**Vitis vinifera VIT_05s0077g01210, dihydrolipoyl dehydrogenase**

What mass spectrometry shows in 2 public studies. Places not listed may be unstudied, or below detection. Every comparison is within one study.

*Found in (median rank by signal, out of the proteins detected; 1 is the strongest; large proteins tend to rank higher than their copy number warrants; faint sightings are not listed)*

  leaf (Vitis vinifera with Grapevine red blotch virus)	#480 of 3000 (1 study)
  leaf	#490 of 2900 (1 study)
  young leaf (Vitis vinifera with Grapevine red blotch virus)	#680 of 2400 (1 study)
  young leaf	#700 of 2400 (1 study)
  berry mesocarp	#610 of 1400 (1 study)
  leaf petiole (Vitis vinifera with Grapevine red blotch virus)	#1300 of 4000 (1 study)
  leaf petiole	#1400 of 3900 (1 study)

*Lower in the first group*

  veraison vs pre-veraison, in berry mesocarp of Niagara Rosada grapevine: 9.2-fold (n=3)
  post-veraison vs pre-veraison, in berry mesocarp of Niagara Rosada grapevine: quantified only in Pre-veraison (n=3)